Title: Proteome of human DLD-1 colorectal cancer cells transfected with a negative-control microRNA mimic (1 to 272 of 2725)

DLD-1 is a human colorectal adenocarcinoma line that is microsatellite-unstable and carries mutant p53. The cells received a mimic of cel-miR-39-3p, a Caenorhabditis elegans microRNA without known human targets, as a transfection control for miR-195-5p and miR-497-5p replacement. Whole-cell lysates were collected 48 hours after transfection and measured by label-free gel-based LC-MS/MS.

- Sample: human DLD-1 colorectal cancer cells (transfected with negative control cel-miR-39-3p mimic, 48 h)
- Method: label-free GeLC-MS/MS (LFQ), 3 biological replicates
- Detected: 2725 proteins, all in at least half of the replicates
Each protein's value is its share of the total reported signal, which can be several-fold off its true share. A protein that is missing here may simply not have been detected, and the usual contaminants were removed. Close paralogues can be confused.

gene	accession	name	share (%)
ACTB/ACTG2	P60709	Actin, cytoplasmic 1	4
KRT8/GFAP	P05787	Keratin, type II cytoskeletal 8	3.8
KRT18/KRT35	P05783	Keratin, type I cytoskeletal 18	2.8
HSP90AA1/HSP90AA2P/HSP90AA5P/…	P07900	Heat shock protein HSP 90-alpha	2.8
GAPDH/GAPDHS	P04406	Glyceraldehyde-3-phosphate dehydrogenase	2.1
EEF1A1/EEF1A1P5	P68104	Elongation factor 1-alpha 1	2.1
PKM	P14618	Pyruvate kinase PKM	2
HSPA8	P11142	Heat shock cognate 71 kDa protein	1.8
ENO1	P06733	Alpha-enolase	1.7
HSP90AB1/HSP90AB3P	P08238	Heat shock protein HSP 90-beta	1.4
TUBA1B/TUBAL3/TUBA4B	P68363	Tubulin alpha-1B chain	1.2
TUBB4B	P68371	Tubulin beta-4B chain	1.1
HSPD1	P10809	60 kDa heat shock protein, mitochondrial	1.1
H2AC20/H2AC18/H2AC14/…	Q16777	Histone H2A type 2-C	0.99
H4C1	P62805	Histone H4	0.97
EEF2	P13639	Elongation factor 2	0.94
ANXA2/ANXA2P2	P07355	Annexin A2	0.69
ALDOA/ALDOB	P04075	Fructose-bisphosphate aldolase A	0.65
H2BC14	Q99879	Histone H2B type 1-M	0.61
HSPA5	P11021	Endoplasmic reticulum chaperone BiP	0.56
AHNAK	Q09666	Neuroblast differentiation-associated protein AHNAK	0.56
TPI1	P60174	Triosephosphate isomerase	0.55
LDHA/LDHC	P00338	L-lactate dehydrogenase A chain	0.54
NCL	P19338	Nucleolin	0.53
LDHB	P07195	L-lactate dehydrogenase B chain	0.53
PLEC	Q15149	Plectin	0.52
PRDX1	Q06830	Peroxiredoxin-1	0.51
PPIA/PPIAL4C/PPIAL4A/…	P62937	Peptidyl-prolyl cis-trans isomerase A	0.5
MYH9/ACIN1/MYH8/…	P35579	Myosin-9	0.49
FLNA	P21333	Filamin-A	0.47
H1-4/H1-1/H1-6	P10412	Histone H1.4	0.46
PGK1	P00558	Phosphoglycerate kinase 1	0.41
HMGB1/HMGB1P1	P09429	High mobility group protein B1	0.4
HNRNPA1/HNRNPA1L2	P09651	Heterogeneous nuclear ribonucleoprotein A1	0.39
H3C15	Q71DI3	Histone H3.2	0.38
NPM1	P06748	Nucleophosmin	0.37
EIF4A1	P60842	Eukaryotic initiation factor 4A-I	0.36
CLTC	Q00610	Clathrin heavy chain 1	0.36
HNRNPK	P61978	Heterogeneous nuclear ribonucleoprotein K	0.34
YWHAZ	P63104	14-3-3 protein zeta/delta	0.34
PDIA3	P30101	Protein disulfide-isomerase A3	0.33
LMNA	P02545	Prelamin-A/C	0.33
FASN	P49327	Fatty acid synthase	0.33
TUBB/TUBB8B	P07437	Tubulin beta chain	0.32
RPL4	P36578	Large ribosomal subunit protein uL4	0.31
HNRNPA2B1	P22626	Heterogeneous nuclear ribonucleoproteins A2/B1	0.31
HNRNPU	Q00839	Heterogeneous nuclear ribonucleoprotein U	0.31
YWHAE	P62258	14-3-3 protein epsilon	0.3
CCT2	P78371	T-complex protein 1 subunit beta	0.3
STIP1	P31948	Stress-induced-phosphoprotein 1	0.29
HSP90B1/HSP90B2P	P14625	Endoplasmin	0.29
ACTA1/ACTC1/ACTG2/…	P68133	Actin, alpha skeletal muscle	0.29
CFL1	P23528	Cofilin-1	0.28
SPTBN1	Q01082	Spectrin beta chain, non-erythrocytic 1	0.28
HSPA9	P38646	Stress-70 protein, mitochondrial	0.27
RPS27A/UBA52/UBB/…	P62979	Ubiquitin-ribosomal protein eS31 fusion protein	0.27
CSE1L	P55060	Exportin-2	0.27
ATP5F1A	P25705	ATP synthase F(1) complex subunit alpha, mitochondrial	0.27
P4HB	P07237	Protein disulfide-isomerase	0.26
RPS3A	P61247	Small ribosomal subunit protein eS1	0.26
HSPA1B/HSPA1A	P0DMV9	Heat shock 70 kDa protein 1B	0.26
VCP	P55072	Transitional endoplasmic reticulum ATPase	0.25
RPL6	Q02878	Large ribosomal subunit protein eL6	0.24
FLNB	O75369	Filamin-B	0.24
RPSA	P08865	Small ribosomal subunit protein uS2	0.23
ATP5F1B	P06576	ATP synthase F(1) complex subunit beta, mitochondrial	0.23
CCT8	P50990	T-complex protein 1 subunit theta	0.23
GPI	P06744	Glucose-6-phosphate isomerase	0.22
RAN	P62826	GTP-binding nuclear protein Ran	0.22
CALR	P27797	Calreticulin	0.22
PGAM1/PGAM4/PGAM2	P18669	Phosphoglycerate mutase 1	0.22
SPTAN1	Q13813	Spectrin alpha chain, non-erythrocytic 1	0.22
SLC25A5/SLC25A31	P05141	ADP/ATP translocase 2	0.22
NME2/NME2P1	P22392	Nucleoside diphosphate kinase B	0.22
CCT4	P50991	T-complex protein 1 subunit delta	0.21
RPS4X/RPS4Y2	P62701	Small ribosomal subunit protein eS4, X isoform	0.21
XRCC6	P12956	X-ray repair cross-complementing protein 6	0.21
TCP1	P17987	T-complex protein 1 subunit alpha	0.21
RPL7A	P62424	Large ribosomal subunit protein eL8	0.21
DYNC1H1	Q14204	Cytoplasmic dynein 1 heavy chain 1	0.2
DDX5	P17844	Probable ATP-dependent RNA helicase DDX5	0.2
MDH2	P40926	Malate dehydrogenase, mitochondrial	0.2
PABPC1/PABPC3/PABPC1L/…	P11940	Polyadenylate-binding protein 1	0.2
RPS3	P23396	Small ribosomal subunit protein uS3	0.2
CCT5	P48643	T-complex protein 1 subunit epsilon	0.19
CCT3	P49368	T-complex protein 1 subunit gamma	0.19
EEF1G	P26641	Elongation factor 1-gamma	0.18
HNRNPM	P52272	Heterogeneous nuclear ribonucleoprotein M	0.18
ILF3	Q12906	Interleukin enhancer-binding factor 3	0.18
RPL7	P18124	Large ribosomal subunit protein uL30	0.18
LRPPRC	P42704	Leucine-rich PPR motif-containing protein, mitochondrial	0.18
PA2G4	Q9UQ80	Proliferation-associated protein 2G4	0.18
HNRNPH1	P31943	Heterogeneous nuclear ribonucleoprotein H	0.18
RPL10A	P62906	Large ribosomal subunit protein uL1	0.18
RPL3/RPL3L	P39023	Large ribosomal subunit protein uL3	0.18
XRCC5	P13010	X-ray repair cross-complementing protein 5	0.17
SYNCRIP	O60506	Heterogeneous nuclear ribonucleoprotein Q	0.17
TUFM	P49411	Elongation factor Tu, mitochondrial	0.17
HNRNPA3	P51991	Heterogeneous nuclear ribonucleoprotein A3	0.17
HSPB1	P04792	Heat shock protein beta-1	0.17
CCT6A	P40227	T-complex protein 1 subunit zeta	0.17
GANAB	Q14697	Neutral alpha-glucosidase AB	0.16
RPL13	P26373	Large ribosomal subunit protein eL13	0.16
TKT	P29401	Transketolase	0.16
PFN1	P07737	Profilin-1	0.16
EZR	P15311	Ezrin	0.16
PRKDC	P78527	DNA-dependent protein kinase catalytic subunit	0.16
UBA1	P22314	Ubiquitin-like modifier-activating enzyme 1	0.16
CCT7	Q99832	T-complex protein 1 subunit eta	0.16
HNRNPC	P07910	Heterogeneous nuclear ribonucleoproteins C1/C2	0.16
ANXA1	P04083	Annexin A1	0.16
EIF5A/EIF5AL1	P63241	Eukaryotic translation initiation factor 5A-1	0.16
PCBP1/PCBP4	Q15365	Poly(rC)-binding protein 1	0.15
AHCY	P23526	Adenosylhomocysteinase	0.15
PARP1	P09874	Poly [ADP-ribose] polymerase 1	0.15
RPL5	P46777	Large ribosomal subunit protein uL18	0.15
ANXA3	P12429	Annexin A3	0.14
TPM4	P67936	Tropomyosin alpha-4 chain	0.14
YBX1	P67809	Y-box-binding protein 1	0.14
EPRS1	P07814	Bifunctional glutamate/proline--tRNA ligase	0.14
DDX39B	Q13838	Spliceosome RNA helicase DDX39B	0.14
EEF1D	P29692	Elongation factor 1-delta	0.14
KHSRP	Q92945	Far upstream element-binding protein 2	0.14
HSPE1	P61604	10 kDa heat shock protein, mitochondrial	0.14
RPS8	P62241	Small ribosomal subunit protein eS8	0.14
SFPQ	P23246	Splicing factor, proline- and glutamine-rich	0.14
PPIB	P23284	Peptidyl-prolyl cis-trans isomerase B	0.13
IMPDH2	P12268	Inosine-5'-monophosphate dehydrogenase 2	0.13
HSPA4	P34932	Heat shock 70 kDa protein 4	0.13
KPNB1	Q14974	Importin subunit beta-1	0.13
HSPH1	Q92598	Heat shock protein 105 kDa	0.13
SFN	P31947	14-3-3 protein sigma	0.13
RPS2	P15880	Small ribosomal subunit protein uS5	0.13
RPLP2	P05387	Large ribosomal subunit protein P2	0.13
GSTP1	P09211	Glutathione S-transferase P	0.13
RACK1	P63244	Small ribosomal subunit protein RACK1	0.13
PDIA4	P13667	Protein disulfide-isomerase A4	0.13
MSN	P26038	Moesin	0.13
LGALS3	P17931	Galectin-3	0.13
TPM3	P06753	Tropomyosin alpha-3 chain	0.13
PRDX6	P30041	Peroxiredoxin-6	0.12
PHGDH	O43175	D-3-phosphoglycerate dehydrogenase	0.12
ACLY	P53396	ATP-citrate synthase	0.12
GOT2	P00505	Aspartate aminotransferase, mitochondrial	0.12
NONO	Q15233	Non-POU domain-containing octamer-binding protein	0.12
RPS13	P62277	Small ribosomal subunit protein uS15	0.12
TALDO1	P37837	Transaldolase	0.12
VDAC1	P21796	Non-selective voltage-gated ion channel VDAC1	0.12
DHX9	Q08211	ATP-dependent RNA helicase A	0.12
HSP90AB2P	Q58FF8	Putative heat shock protein HSP 90-beta 2	0.12
PRDX2	P32119	Peroxiredoxin-2	0.12
FKBP4	Q02790	Peptidyl-prolyl cis-trans isomerase FKBP4	0.12
EIF3A	Q14152	Eukaryotic translation initiation factor 3 subunit A	0.11
MDH1	P40925	Malate dehydrogenase, cytoplasmic	0.11
RPS19	P39019	Small ribosomal subunit protein eS19	0.11
DDX21	Q9NR30	Nucleolar RNA helicase 2	0.11
UGDH	O60701	UDP-glucose 6-dehydrogenase	0.11
LMNB1	P20700	Lamin-B1	0.11
WDR1	O75083	WD repeat-containing protein 1	0.11
MTHFD1	P11586	C-1-tetrahydrofolate synthase, cytoplasmic	0.11
PEBP1	P30086	Phosphatidylethanolamine-binding protein 1	0.11
YARS1	P54577	Tyrosine--tRNA ligase, cytoplasmic	0.11
IDH1	O75874	Isocitrate dehydrogenase [NADP] cytoplasmic	0.1
ATIC	P31939	Bifunctional purine biosynthesis protein ATIC	0.1
MATR3	P43243	Matrin-3	0.1
PGD	P52209	6-phosphogluconate dehydrogenase, decarboxylating	0.1
PPA1	Q15181	Inorganic pyrophosphatase	0.1
RPS18	P62269	Small ribosomal subunit protein uS13	0.1
RPL8	P62917	Large ribosomal subunit protein uL2	0.1
HNRNPL	P14866	Heterogeneous nuclear ribonucleoprotein L	0.1
PHB2	Q99623	Prohibitin-2	0.099
TRIM28	Q13263	Transcription intermediary factor 1-beta	0.097
CANX	P27824	Calnexin	0.096
PPP2R1A	P30153	Serine/threonine-protein phosphatase 2A 65 kDa regulatory subunit A alpha isoform	0.096
RPS11	P62280	Small ribosomal subunit protein uS17	0.095
ANXA5	P08758	Annexin A5	0.095
RPS6	P62753	Small ribosomal subunit protein eS6	0.094
EIF4G1	Q04637	Eukaryotic translation initiation factor 4 gamma 1	0.094
CLIC1	O00299	Chloride intracellular channel protein 1	0.094
ST13/ST13P5/ST13P4	P50502	Hsc70-interacting protein	0.094
MACROH2A1	O75367	Core histone macro-H2A.1	0.093
VCL	P18206	Vinculin	0.093
GFPT1/GFPT2	Q06210	Glutamine--fructose-6-phosphate aminotransferase [isomerizing] 1	0.092
RPL17	P18621	Large ribosomal subunit protein uL22	0.091
PAICS	P22234	Bifunctional phosphoribosylaminoimidazole carboxylase/phosphoribosylaminoimidazole succinocarboxamide synthetase	0.091
PARK7	Q99497	Parkinson disease protein 7	0.091
ACAA2	P42765	3-ketoacyl-CoA thiolase, mitochondrial	0.09
DDX3X/DDX4	O00571	ATP-dependent RNA helicase DDX3X	0.089
RPL12	P30050	Large ribosomal subunit protein uL11	0.089
PDIA6	Q15084	Protein disulfide-isomerase A6	0.089
OLA1	Q9NTK5	Obg-like ATPase 1	0.088
SERBP1	Q8NC51	SERPINE1 mRNA-binding protein 1	0.088
SET/SETSIP	Q01105	Protein SET	0.088
DPYSL2	Q16555	Dihydropyrimidinase-related protein 2	0.087
G6PD	P11413	Glucose-6-phosphate 1-dehydrogenase	0.087
RPS9	P46781	Small ribosomal subunit protein uS4	0.087
TFRC	P02786	Transferrin receptor protein 1	0.087
NAP1L4	Q99733	Nucleosome assembly protein 1-like 4	0.085
RPS20	P60866	Small ribosomal subunit protein uS10	0.085
NAMPT	P43490	Nicotinamide phosphoribosyltransferase	0.083
PTBP1	P26599	Polypyrimidine tract-binding protein 1	0.083
RPS14	P62263	Small ribosomal subunit protein uS11	0.082
SHMT2	P34897	Serine hydroxymethyltransferase, mitochondrial	0.082
EIF4A3	P38919	Eukaryotic initiation factor 4A-III	0.082
RPL23A	P62750	Large ribosomal subunit protein uL23	0.082
PDCD6IP	Q8WUM4	Programmed cell death 6-interacting protein	0.081
PSAT1	Q9Y617	Phosphoserine aminotransferase	0.081
RPN1	P04843	Dolichyl-diphosphooligosaccharide--protein glycosyltransferase subunit 1	0.081
ASS1	P00966	Argininosuccinate synthase	0.08
PCNA	P12004	Proliferating cell nuclear antigen	0.08
RPS12	P25398	Small ribosomal subunit protein eS12	0.08
IPO5	O00410	Importin-5	0.08
HMGB2	P26583	High mobility group protein B2	0.08
YWHAB	P31946	14-3-3 protein beta/alpha	0.08
DHX15	O43143	ATP-dependent RNA helicase DHX15	0.079
RBMX/RBMXL2/RBMXL3	P38159	RNA-binding motif protein, X chromosome	0.078
EIF3C/EIF3CL	Q99613	Eukaryotic translation initiation factor 3 subunit C	0.078
CTSD	P07339	Cathepsin D	0.078
PSMD11	O00231	26S proteasome non-ATPase regulatory subunit 11	0.078
VDAC2	P45880	Non-selective voltage-gated ion channel VDAC2	0.077
DDB1	Q16531	DNA damage-binding protein 1	0.076
RPL27	P61353	Large ribosomal subunit protein eL27	0.076
PHB1	P35232	Prohibitin 1	0.076
VARS1	P26640	Valine--tRNA ligase	0.076
ILF2	Q12905	Interleukin enhancer-binding factor 2	0.075
GDI2	P50395	Rab GDP dissociation inhibitor beta	0.075
HNRNPAB	Q99729	Heterogeneous nuclear ribonucleoprotein A/B	0.075
ATP1A1/ATP1A3/ATP1A2/…	P05023	Sodium/potassium-transporting ATPase subunit alpha-1	0.072
CACYBP	Q9HB71	Calcyclin-binding protein	0.072
SLC3A2	P08195	Amino acid transporter heavy chain SLC3A2	0.071
CALM3/CALM2/CALM1	P0DP25	Calmodulin-3	0.071
PSMA7/PSMA8	O14818	Proteasome subunit alpha type-7	0.071
CAP1/CAP2	Q01518	Adenylyl cyclase-associated protein 1	0.071
NAP1L1	P55209	Nucleosome assembly protein 1-like 1	0.071
CAND1/CAND2	Q86VP6	Cullin-associated NEDD8-dissociated protein 1	0.07
SUPT16H	Q9Y5B9	FACT complex subunit SPT16	0.07
PSMA1	P25786	Proteasome subunit alpha type-1	0.07
HNRNPF	P52597	Heterogeneous nuclear ribonucleoprotein F	0.07
EIF2S1	P05198	Eukaryotic translation initiation factor 2 subunit 1	0.07
SSB	P05455	Lupus La protein	0.069
IPO7	O95373	Importin-7	0.069
RPLP0/RPLP0P6	P05388	Large ribosomal subunit protein uL10	0.069
PSMD2	Q13200	26S proteasome non-ATPase regulatory subunit 2	0.067
H2BC21	Q16778	Histone H2B type 2-E	0.067
UGP2	Q16851	UTP--glucose-1-phosphate uridylyltransferase	0.067
GARS1	P41250	Glycine--tRNA ligase	0.066
DDX1	Q92499	ATP-dependent RNA helicase DDX1	0.066
RPS16	P62249	Small ribosomal subunit protein uS9	0.066
NUDC	Q9Y266	Nuclear migration protein nudC	0.065
G3BP1	Q13283	Ras GTPase-activating protein-binding protein 1	0.065
TLN1	Q9Y490	Talin-1	0.065
H1-2	P16403	Histone H1.2	0.065
CPOX	P36551	Oxygen-dependent coproporphyrinogen-III oxidase, mitochondrial	0.064
GLUD1/GLUD2	P00367	Glutamate dehydrogenase 1, mitochondrial	0.064
RARS1	P54136	Arginine--tRNA ligase, cytoplasmic	0.063
SNRNP200	O75643	U5 small nuclear ribonucleoprotein 200 kDa helicase	0.063
MAPRE1	Q15691	Microtubule-associated protein RP/EB family member 1	0.063
ACTN1/ACTN3	P12814	Alpha-actinin-1	0.062
TOP1/TOP1MT	P11387	DNA topoisomerase 1	0.062
RPL13A/RPL13AP3	P40429	Large ribosomal subunit protein uL13	0.062
CS	O75390	Citrate synthase, mitochondrial	0.062
LMNB2	Q03252	Lamin-B2	0.062
RTCB	Q9Y3I0	RNA-splicing ligase RtcB homolog	0.062
RPS25	P62851	Small ribosomal subunit protein eS25	0.062
YWHAQ	P27348	14-3-3 protein theta	0.062
RPS7	P62081	Small ribosomal subunit protein eS7	0.061
NASP	P49321	Nuclear autoantigenic sperm protein	0.061
EIF2S3/EIF2S3B	P41091	Eukaryotic translation initiation factor 2 subunit 3	0.061
ARHGDIA	P52565	Rho GDP-dissociation inhibitor 1	0.061
JUP	P14923	Junction plakoglobin	0.061
HNRNPD	Q14103	Heterogeneous nuclear ribonucleoprotein D0	0.061
SND1	Q7KZF4	Staphylococcal nuclease domain-containing protein 1	0.061

Keratin 8 and keratin 18 are the most abundant proteins after cytoplasmic actin, which marks this as a simple-epithelial line. Glycolytic enzymes and chaperones dominate the rest of the top.